Citrate synthase (I79_013489) in Cricetulus griseus

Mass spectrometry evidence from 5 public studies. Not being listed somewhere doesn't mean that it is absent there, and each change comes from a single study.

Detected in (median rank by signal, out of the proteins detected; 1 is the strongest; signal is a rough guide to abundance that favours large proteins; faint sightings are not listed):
CHO-K1GS cells: #350 of 4700 (1 study)
CHO-K1 cells: #500 of 4400 (3 studies, 140 to 800)

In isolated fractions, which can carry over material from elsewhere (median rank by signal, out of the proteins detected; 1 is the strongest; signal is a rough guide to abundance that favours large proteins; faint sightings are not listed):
CHO cells, subcellular fractions pooled: #460 of 4600 (1 study)

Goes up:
day 7 vs day 3 of fed-batch cultivation — CHO-K1 cells from 2 L bioreactor fed-batch cultivations — 2.9-fold (n=3)